**Homo sapiens SLC36A2 – Proton-coupled amino acid transporter 2**

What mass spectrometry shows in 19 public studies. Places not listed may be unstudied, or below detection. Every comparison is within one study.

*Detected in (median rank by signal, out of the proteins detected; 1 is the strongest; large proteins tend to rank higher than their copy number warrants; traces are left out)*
  kidney — rank 1000 of 3900 (5 studies, 370 to 2000)
  kidney cortex — rank 1200 of 4600 (2 studies, 1100 to 1300)
  kidney tubulointerstitium — rank 2000 of 6800 (1 study)
  MEG-01 cells — rank 2200 of 7400 (1 study)
  urine — rank 1300 of 2300 (4 studies, 1200 to 1500)
  kidney tubules — rank 2800 of 5000 (1 study)

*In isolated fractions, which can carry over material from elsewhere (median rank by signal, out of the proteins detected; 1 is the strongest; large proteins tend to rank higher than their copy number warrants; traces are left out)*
  urine, extracellular vesicles — rank 160 of 2200 (4 studies, 100 to 670)

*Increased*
  extracellular vesicles isolated from human amniotic fluid; term vs second trimester gestation: 4.2× (n=6)

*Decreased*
  adjacent non-tumour kidney tissue from patients with chromophobe renal cell carcinoma; chromophobe renal cell carcinoma tumour vs adjacent healthy kidney tissue: quantified only in healthy kidney (n=10)